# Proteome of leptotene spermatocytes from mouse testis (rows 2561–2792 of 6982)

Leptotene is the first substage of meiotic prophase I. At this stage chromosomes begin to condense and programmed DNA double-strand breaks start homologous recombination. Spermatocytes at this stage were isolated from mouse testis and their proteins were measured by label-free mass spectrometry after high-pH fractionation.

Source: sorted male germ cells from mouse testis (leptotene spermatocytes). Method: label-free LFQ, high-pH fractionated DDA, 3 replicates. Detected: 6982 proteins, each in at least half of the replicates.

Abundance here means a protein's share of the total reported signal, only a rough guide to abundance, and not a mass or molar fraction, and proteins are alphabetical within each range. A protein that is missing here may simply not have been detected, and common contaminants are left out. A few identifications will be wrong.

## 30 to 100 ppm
gene	accession	name
Aamdc	Q8R0P4	Mth938 domain-containing protein
Abhd11	Q8K4F5	sn-1-specific diacylglycerol lipase ABHD11
Acox1	Q9R0H0	Peroxisomal acyl-coenzyme A oxidase 1
Aldh18a1	Q9Z110	Delta-1-pyrroline-5-carboxylate synthase
Aldh6a1	Q9EQ20	Methylmalonate-semialdehyde/malonate-semialdehyde dehydrogenase [acylating], mitochondrial
Alg10b	Q3UGP8	Dol-P-Glc:Glc(2)Man(9)GlcNAc(2)-PP-Dol alpha-1,2-glucosyltransferase
Amacr	O09174	Alpha-methylacyl-CoA racemase
Anapc5	Q8BTZ4	Anaphase-promoting complex subunit 5
Ap3s1	Q9DCR2	AP-3 complex subunit sigma-1
Arglu1	Q3UL36	Arginine and glutamate-rich protein 1
Arpc1a	Q9R0Q6	Actin-related protein 2/3 complex subunit 1A
Arpc1b	Q9WV32	Actin-related protein 2/3 complex subunit 1B
Arpc5	Q9CPW4	Actin-related protein 2/3 complex subunit 5
Asph	Q8BSY0	Aspartyl/asparaginyl beta-hydroxylase
Atf7ip2	Q3UL97	Activating transcription factor 7-interacting protein 2
Atg3	Q9CPX6	Ubiquitin-like-conjugating enzyme ATG3
Atl2	Q6PA06	Atlastin-2
Atp13a1	Q9EPE9	Endoplasmic reticulum transmembrane helix translocase
Atp5f1e	P56382	ATP synthase F(1) complex subunit epsilon, mitochondrial
Atp6ap2	Q9CYN9	Renin receptor
Bcas3	Q8CCN5	BCAS3 microtubule associated cell migration factor
Bckdha	P50136	2-oxoisovalerate dehydrogenase subunit alpha, mitochondrial
Brk1	Q91VR8	Protein BRICK1
Brox	Q8K2Q7	BRO1 domain-containing protein BROX
C2cd5	Q7TPS5	C2 domain-containing protein 5
Camk4	P08414	Calcium/calmodulin-dependent protein kinase type IV
Capn7	Q9R1S8	Calpain-7
Cc2d1b	Q8BRN9	Coiled-coil and C2 domain-containing protein 1B
Ccnk	O88874	Cyclin-K
Ccny	Q8BGU5	Cyclin-Y
Ccp110	Q7TSH4	Centriolar coiled-coil protein of 110 kDa
Cdc16	Q8R349	Cell division cycle protein 16 homolog
Chchd4	Q8VEA4	Mitochondrial intermembrane space import and assembly protein 40
Chmp1a	Q921W0	Charged multivesicular body protein 1a
Ciao2b	Q9D187	Cytosolic iron-sulfur assembly component 2B
Clptm1l	Q8BXA5	Lipid scramblase CLPTM1L
Cnot11	Q9CWN7	CCR4-NOT transcription complex subunit 11
Cpeb1	P70166	Cytoplasmic polyadenylation element-binding protein 1
Crk	Q64010	Adapter molecule crk
Csk	P41241	Tyrosine-protein kinase CSK
Ctdspl2	Q8BG15	CTD small phosphatase-like protein 2
Cyp17a1	P27786	Steroid 17-alpha-hydroxylase/17,20 lyase
Czib	Q8BHG2	CXXC motif containing zinc binding protein
Dcp1a	Q91YD3	mRNA-decapping enzyme 1A
Dcun1d5	Q9CXV9	DCN1-like protein 5
Ddrgk1	Q80WW9	DDRGK domain-containing protein 1
Ddx41	Q91VN6	Probable ATP-dependent RNA helicase DDX41
Diaph1	O08808	Protein diaphanous homolog 1
Dmap1	Q9JI44	DNA methyltransferase 1-associated protein 1
Dnaaf10	Q8BGF3	Dynein axonemal assembly factor 10
Dpysl2	O08553	Dihydropyrimidinase-related protein 2
Dpysl3	Q62188	Dihydropyrimidinase-related protein 3
Efl1	Q8C0D5	Elongation factor-like GTPase 1
Eif5a2	Q8BGY2	Eukaryotic translation initiation factor 5A-2
Enoph1	Q8BGB7	Enolase-phosphatase E1
Ergic3	Q9CQE7	Endoplasmic reticulum-Golgi intermediate compartment protein 3
Erlin1	Q91X78	Erlin-1
Exosc2	Q8VBV3	Exosome complex component RRP4
Exosc7	Q9D0M0	Exosome complex exonuclease RRP42
Ezh1	P70351	Histone-lysine N-methyltransferase EZH1
Fam193b	Q3U2K0	Protein FAM193B
Fancd2	Q80V62	Fanconi anemia group D2 protein homolog
Far1	Q922J9	Fatty acyl-CoA reductase 1
Fgd6	Q69ZL1	FYVE, RhoGEF and PH domain-containing protein 6
Fsd1l	Q8BYN5	FSD1-like protein
Fyttd1	Q91Z49	UAP56-interacting factor
Gale	Q8R059	UDP-glucose 4-epimerase
Galnt12	Q8BGT9	Polypeptide N-acetylgalactosaminyltransferase 12
Gfm1	Q8K0D5	Elongation factor G, mitochondrial
Gins2	Q9D600	DNA replication complex GINS protein PSF2
Gins4	Q99LZ3	DNA replication complex GINS protein SLD5
Gltp	Q9JL62	Glycolipid transfer protein
Glul	P15105	Glutamine synthetase
Got1	P05201	Aspartate aminotransferase, cytoplasmic
Gpaa1	Q9WTK3	GPI-anchor transamidase component GPAA1
Gphn	Q8BUV3	Gephyrin
Grk2	Q99MK8	Beta-adrenergic receptor kinase 1
Gsk3b	Q9WV60	Glycogen synthase kinase-3 beta
Gstk1	Q9DCM2	Glutathione S-transferase kappa 1
Gstp1/Gstp2	P19157	Glutathione S-transferase P 1
Gtf2a1	Q99PM3	Transcription initiation factor IIA subunit 1
Haus8	Q99L00	HAUS augmin-like complex subunit 8
Hdac5	Q9Z2V6	Histone deacetylase 5
Hdhd5	Q91WM2	Haloacid dehalogenase-like hydrolase domain-containing 5
Hectd3	Q3U487	E3 ubiquitin-protein ligase HECTD3
Hexa	P29416	Beta-hexosaminidase subunit alpha
Hsdl2	Q2TPA8	Hydroxysteroid dehydrogenase-like protein 2
Hspa13	Q8BM72	Heat shock 70 kDa protein 13
Inppl1	Q6P549	Phosphatidylinositol 3,4,5-trisphosphate 5-phosphatase 2
Ints2	Q80UK8	Integrator complex subunit 2
Kif3a	P28741	Kinesin-like protein KIF3A
Kif3b	Q61771	Kinesin-like protein KIF3B
Kifc1	Q9QWT9	Kinesin-like protein KIFC1
Klc2	O88448	Kinesin light chain 2
Kmt2a	P55200	Histone-lysine N-methyltransferase 2A
Kmt2b	O08550	Histone-lysine N-methyltransferase 2B
Kpna4	O35343	Importin subunit alpha-3
Kyat1	Q8BTY1	Kynurenine--oxoglutarate transaminase 1
L2hgdh	Q91YP0	L-2-hydroxyglutarate dehydrogenase, mitochondrial
Ldha	P06151	L-lactate dehydrogenase A chain
Lsg1	Q3UM18	Large subunit GTPase 1 homolog
Luc7l	Q9CYI4	Putative RNA-binding protein Luc7-like 1
Lyst	P97412	Lysosomal-trafficking regulator
Maco1	Q7TQE6	Macoilin
Mad1l1	Q9WTX8	Mitotic spindle assembly checkpoint protein MAD1
Mad2l1	Q9Z1B5	Mitotic spindle assembly checkpoint protein MAD2A
Madd	Q80U28	MAP kinase-activating death domain protein
Mapk8	Q91Y86	Mitogen-activated protein kinase 8
Mcm3ap	Q9WUU9	Germinal-center associated nuclear protein
Med8	Q9D7W5	Mediator of RNA polymerase II transcription subunit 8
Memo1	Q91VH6	Protein MEMO1
Mettl13	Q91YR5	eEF1A lysine and N-terminal methyltransferase
Mkln1	O89050	Muskelin
Mnat1	P51949	CDK-activating kinase assembly factor MAT1
Mocs3	A2BDX3	Adenylyltransferase and sulfurtransferase MOCS3
Mpdz	Q8VBX6	Multiple PDZ domain protein
Mpi	Q924M7	Mannose-6-phosphate isomerase
Mrpl15	Q9CPR5	Large ribosomal subunit protein uL15m
Mrpl40	Q9Z2Q5	Large ribosomal subunit protein mL40
Mrpl58	Q8R035	Large ribosomal subunit protein mL62
Mrps23	Q8VE22	Small ribosomal subunit protein mS23
Mrps27	Q8BK72	Small ribosomal subunit protein mS27
Mrps30	Q9D0G0	Large ribosomal subunit protein mL65
Mrps31	Q61733	Small ribosomal subunit protein mS31
Mrps35	Q8BJZ4	Small ribosomal subunit protein mS35
Mt1	P02802	Metallothionein-1
Mtdh	Q80WJ7	Protein LYRIC
Mtmr2	Q9Z2D1	Phosphatidylinositol-3,5-bisphosphate 3-phosphatase MTMR2
Mtmr9	Q9Z2D0	Myotubularin-related protein 9
Myo9b	Q9QY06	Unconventional myosin-IXb
Ndufa2	Q9CQ75	NADH dehydrogenase [ubiquinone] 1 alpha subcomplex subunit 2
Ndufa5	Q9CPP6	NADH dehydrogenase [ubiquinone] 1 alpha subcomplex subunit 5
Ngdn	Q9DB96	Neuroguidin
Ngly1	Q9JI78	Peptide-N(4)-(N-acetyl-beta-glucosaminyl)asparagine amidase
Nipsnap2	O55126	Protein NipSnap homolog 2
Nop10	Q9CQS2	H/ACA ribonucleoprotein complex subunit 3
Nop53	Q8BK35	Ribosome biogenesis protein NOP53
Nosip	Q9D6T0	Nitric oxide synthase-interacting protein
Nsun5	Q8K4F6	28S rRNA (cytosine-C(5))-methyltransferase
Nudt3	Q9JI46	Diphosphoinositol polyphosphate phosphohydrolase 1
Numb	Q9QZS3	Protein numb homolog
Osbpl9	A2A8Z1	Oxysterol-binding protein-related protein 9
Oxr1	Q4KMM3	Oxidation resistance protein 1
Pank4	Q80YV4	4'-phosphopantetheine phosphatase
Parp12	Q8BZ20	Protein mono-ADP-ribosyltransferase PARP12
Pdcd2	P46718	Programmed cell death protein 2
Pde12	Q3TIU4	2',5'-phosphodiesterase 12
Pdp1	Q3UV70	[Pyruvate dehydrogenase [acetyl-transferring]]-phosphatase 1, mitochondrial
Pdxp	P60487	Chronophin
Pih1d1	Q9CQJ2	PIH1 domain-containing protein 1
Pin4	Q9CWW6	Peptidyl-prolyl cis-trans isomerase NIMA-interacting 4
Pitpnb	P53811	Phosphatidylinositol transfer protein beta isoform
Pno1	Q9CPS7	RNA-binding protein PNO1
Polr1d	P97304	DNA-directed RNA polymerases I and III subunit RPAC2
Polr2d	Q9D7M8	DNA-directed RNA polymerase II subunit RPB4
Polr3d	Q91WD1	DNA-directed RNA polymerase III subunit RPC4
Polr3f	Q921X6	DNA-directed RNA polymerase III subunit RPC6
Pphln1	Q8K2H1	Periphilin-1
Ppp4r4	Q8C0Y0	Serine/threonine-protein phosphatase 4 regulatory subunit 4
Pqbp1	Q91VJ5	Polyglutamine-binding protein 1
Prc1	Q99K43	Protein regulator of cytokinesis 1
Preb	Q9WUQ2	Guanine nucleotide-exchange factor SEC12
Prpf40b	Q80W14	Pre-mRNA-processing factor 40 homolog B
Prrc2b	Q7TPM1	Protein PRRC2B
Psmg2	Q9EST4	Proteasome assembly chaperone 2
Pura	P42669	Transcriptional activator protein Pur-alpha
Pwp1	Q99LL5	Periodic tryptophan protein 1 homolog
Pxn	Q8VI36	Paxillin
Q3TQI7	Q3TQI7	Splicing factor C9orf78 homolog
Rab9a	Q9R0M6	Ras-related protein Rab-9A
Rb1	P13405	Retinoblastoma-associated protein
Rbm44	Q3V089	RNA-binding protein 44
Rbp1	Q00915	Retinol-binding protein 1
Rbpms2	Q8VC52	RNA-binding protein with multiple splicing 2
Rer1	Q9CQU3	Protein RER1
Rexo2	Q9D8S4	Oligoribonuclease, mitochondrial
Rhot1	Q8BG51	Mitochondrial Rho GTPase 1
Rnh1	Q91VI7	Ribonuclease inhibitor
Rpp40	Q8R1F9	Ribonuclease P protein subunit p40
Rprd2	Q6NXI6	Regulation of nuclear pre-mRNA domain-containing protein 2
Rps27l/Rps27	Q6ZWY3	Small ribosomal subunit protein eS27-like
Rps6ka5	Q8C050	Ribosomal protein S6 kinase alpha-5
Rrp7a	Q9D1C9	Ribosomal RNA-processing protein 7 homolog A
Rsrc2	A2RTL5	Arginine/serine-rich coiled-coil protein 2
Scfd2	Q8BTY8	Sec1 family domain-containing protein 2
Scyl2	Q8CFE4	SCY1-like protein 2
Sde2	Q8K1J5	Splicing regulator SDE2
Sdhc	Q9CZB0	Succinate dehydrogenase cytochrome b560 subunit, mitochondrial
Serpinb6	Q60854	Serpin B6
Shq1	Q7TMX5	Protein SHQ1 homolog
Slc25a20	Q9Z2Z6	Mitochondrial carnitine/acylcarnitine carrier protein
Slc25a4	P48962	ADP/ATP translocase 1
Smg9	Q9DB90	Nonsense-mediated mRNA decay factor SMG9
Spg7	Q3ULF4	Mitochondrial inner membrane m-AAA protease component paraplegin
Sptlc2	P97363	Serine palmitoyltransferase 2
Ssbp1	Q9CYR0	Single-stranded DNA-binding protein, mitochondrial
Ssu72	Q9CY97	RNA polymerase II subunit A C-terminal domain phosphatase SSU72
Stag2	O35638	Cohesin subunit SA-2
Stau2	Q8CJ67	Double-stranded RNA-binding protein Staufen homolog 2
Stk38l	Q7TSE6	Serine/threonine-protein kinase 38-like
Suox	Q8R086	Sulfite oxidase, mitochondrial
Surf6	P70279	Surfeit locus protein 6
Synrg	Q5SV85	Synergin gamma
Tamm41	Q3TUH1	Phosphatidate cytidylyltransferase, mitochondrial
Tasor2	Q5DTT3	Protein TASOR 2
Tbc1d10a	P58802	TBC1 domain family member 10A
Tbc1d23	Q8K0F1	TBC1 domain family member 23
Tbcel	Q8C5W3	Tubulin-specific chaperone cofactor E-like protein
Tiprl	Q8BH58	TIP41-like protein
Tlk2	O55047	Serine/threonine-protein kinase tousled-like 2
Tmf1	B9EKI3	TATA element modulatory factor
Tom1	O88746	Target of Myb1 membrane trafficking protein
Tpm4	Q6IRU2	Tropomyosin alpha-4 chain
Tsc22d3	Q9Z2S7	TSC22 domain family protein 3
Ttc1	Q91Z38	Tetratricopeptide repeat protein 1
Ttc33	Q9D6K7	Tetratricopeptide repeat protein 33
Tuba4a	P68368	Tubulin alpha-4A chain
Txlng	Q8BHN1	Gamma-taxilin
Txndc17	Q9CQM5	Thioredoxin domain-containing protein 17
Ubl7	Q91W67	Ubiquitin-like protein 7
Vasp	P70460	Vasodilator-stimulated phosphoprotein
Vps28	Q9D1C8	Vacuolar protein sorting-associated protein 28 homolog
Vta1	Q9CR26	Vacuolar protein sorting-associated protein VTA1 homolog
Washc5	Q8C2E7	WASH complex subunit 5
Wdr26	Q8C6G8	WD repeat-containing protein 26
Wdr70	Q3TWF6	WD repeat-containing protein 70
Wdr74	Q8VCG3	WD repeat-containing protein 74
Yme1l1	O88967	ATP-dependent zinc metalloprotease YME1L1
Zfyve26	Q5DU37	Zinc finger FYVE domain-containing protein 26
Znf48	Q3US17	Zinc finger protein 48
Znf830	Q8R1N0	Zinc finger protein 830
Zwilch	Q8R060	Protein zwilch homolog